# Nuclear mitotic apparatus protein 1 (NUMA1), Canis lupus

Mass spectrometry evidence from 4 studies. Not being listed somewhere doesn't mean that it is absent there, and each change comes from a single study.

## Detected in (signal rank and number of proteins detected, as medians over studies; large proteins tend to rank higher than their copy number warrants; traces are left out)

* endothelial colony-forming cells	rank 140 of 7200 (1 study)
* mammary tumor	rank 220 of 2000 (1 study)
* MDCK cells (Canis lupus familiaris with Influenza A virus)	rank 480 of 1300 (1 study)
* SI-6 cells (Canis lupus familiaris with Influenza A virus)	rank 580 of 1300 (1 study)

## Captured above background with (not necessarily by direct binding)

* claudin 1 pull-down vs GFP alone, in anti-GFP pull-downs from MDCK-C7 cells expressing tagged human claudins or GFP: 2.6-fold (n=4)